## Os05g0573700 – Ketol-acid reductoisomerase, chloroplastic in Oryza sativa

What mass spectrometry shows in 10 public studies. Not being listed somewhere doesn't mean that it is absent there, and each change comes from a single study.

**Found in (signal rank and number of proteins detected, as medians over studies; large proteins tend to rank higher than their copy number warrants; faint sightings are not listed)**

- shoot  no. 190 of 4300 (1 study)
- shoot (Oryza sativa with Rhizoctonia solani)  no. 200 of 4300 (1 study)
- leaf  no. 170 of 2200 (6 studies, 120 to 640)
- leaf (Oryza sativa with Magnaporthe oryzae)  no. 390 of 2300 (1 study)
- seedling  no. 530 of 4200 (1 study)
- leaf (Oryza sativa with Schizotetranychus oryzae)  no. 220 of 510 (1 study)
- anther  no. 460 of 1700 (1 study)

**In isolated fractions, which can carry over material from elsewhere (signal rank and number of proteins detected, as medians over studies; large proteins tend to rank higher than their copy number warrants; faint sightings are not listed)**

- mature grain, starch granules  no. 110 of 1200 (1 study)
- shoot, extracellular vesicles  no. 1000 of 3900 (1 study)